**Riboflavin biosynthesis protein RibD (ribD), Escherichia coli**

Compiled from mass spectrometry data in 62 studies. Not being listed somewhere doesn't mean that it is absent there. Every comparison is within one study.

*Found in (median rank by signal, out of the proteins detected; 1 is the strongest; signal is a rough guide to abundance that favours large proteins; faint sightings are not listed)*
• biofilm [rank 810 of 2100 (2 studies, 800 to 820)]
• cultured cells (Escherichia coli with Escherichia virus T7) [rank 960 of 2700 (1 study)]
• cultured cells [rank 790 of 1800 (55 studies, middle half 660 to 920)]
• cultured cells (Escherichia coli with Escherichia phage hildybeyeler) [rank 930 of 2400 (1 study)]
• cultured cells (Escherichia coli with Piromyces finnis) [rank 1000 of 1600 (1 study)]

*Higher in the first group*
• periplasmic hGH production (PhoA signal peptide) vs empty vector, in Escherichia coli W3110 Δrha cells carrying a rhamnose-inducible expression vector, grown in LB: 1.6× (n=3)
• 90 min outgrowth vs stationary phase (0 min), in Escherichia coli K-12 cells growing in LB: 1.8× (n=2)
• early stationary phase vs exponential phase, in OOPS interphase (protein-RNA adducts) from UV-cross-linked Escherichia coli K-12 DH5α cells grown in M9LB medium: 1.4× (n=3)
• EPEC-0 infection (2 h) vs uninfected, in human SNU-C5 colorectal cancer cells: 7.3× (n=2)
• EPEC-1 infection (2 h) vs uninfected, in human SNU-C5 colorectal cancer cells: 35× (n=2)
• EPEC-2 infection (2 h) vs uninfected, in human SNU-C5 colorectal cancer cells: 27× (n=2)
• EPEC-1 TirAA infection (2 h) vs uninfected, in human SNU-C5 colorectal cancer cells: 44× (n=2)

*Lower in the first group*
• miaA deletion vs wild type, in extraintestinal pathogenic Escherichia coli strain UTI89 grown in LB to mid-log phase: 1.6× (n=3)